CL 73:7

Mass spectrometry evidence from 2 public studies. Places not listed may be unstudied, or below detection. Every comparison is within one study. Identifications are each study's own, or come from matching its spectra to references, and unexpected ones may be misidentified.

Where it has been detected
• RCC4 cells (Homo sapiens)  1 study
• liver (Mus musculus)  1 study
• skeletal muscle (Mus musculus)  1 study

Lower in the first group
• aged (112 weeks) vs young (8 weeks) [femoral muscle of male C57BL/6J mice]: 2.8× (n=5)